## Copper transport protein ATOX1 (cuc-1), Caenorhabditis elegans

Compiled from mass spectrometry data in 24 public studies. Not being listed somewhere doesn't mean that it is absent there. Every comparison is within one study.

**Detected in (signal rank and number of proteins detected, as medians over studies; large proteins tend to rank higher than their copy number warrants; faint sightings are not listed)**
adult worm — no. 680 of 2100 (1 study)
whole body — no. 1000 of 4700 (7 studies, 340 to 1700)
whole organism — no. 1100 of 3800 (7 studies, 260 to 2000)
whole animal — no. 1300 of 4700 (4 studies, 680 to 3100)
intestine — no. 920 of 2100 (1 study)
gonad — no. 1100 of 2500 (1 study)
young adult — no. 1600 of 4900 (1 study)
L4 larva — no. 1000 of 1700 (1 study)
larva — no. 1600 of 3300 (1 study)

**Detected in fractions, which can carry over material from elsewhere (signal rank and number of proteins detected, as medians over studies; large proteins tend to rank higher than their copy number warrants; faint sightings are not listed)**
whole-animal lysate, soluble fraction — no. 880 of 4000 (1 study)

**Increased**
day 5 vs day 1 of adulthood, wild type — whole adult C. elegans worms — 1.5x (n=4)
daf-2(e1370) vs wild type, both at day 15 of adulthood — whole adult C. elegans worms — 2.7x (n=4)
rpn-6 RNAi vs empty vector RNAi — whole day 5 adult Caenorhabditis elegans worms — 1.5x (n=3)

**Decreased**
adult day 10 vs adult day 1 — single whole adult Caenorhabditis elegans worms — 2.6x (n=10)
adult day 5 vs adult day 1 — single whole adult Caenorhabditis elegans worms — 1.7x (n=11)
adult day 10 vs adult day 5 — single whole adult Caenorhabditis elegans worms — 1.6x (n=10)
day 6 vs day 0, wild type — insoluble protein aggregates from Caenorhabditis elegans — 2.7x (n=3)
day 15 vs day 1 of adulthood, wild type — whole adult C. elegans worms — 2.5x (n=4)
ncl-1 RNAi vs control RNAi at adult day 6 — whole adult Caenorhabditis elegans worms fed E. coli HT115 — 1.6x (n=5)
adult day 12 vs adult day 2, both control RNAi — whole adult Caenorhabditis elegans worms fed E. coli HT115 — 2.1x (n=5)

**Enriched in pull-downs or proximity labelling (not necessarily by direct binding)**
GCN-1 pull-down vs N2 control — GFP-Trap pull-downs from Caenorhabditis elegans — quantified only in GCN-1 IP (n=3)

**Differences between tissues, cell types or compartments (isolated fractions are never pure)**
gonad vs intestine, tissue pooled from five worms — Caenorhabditis elegans — 1.7x lower (n=4)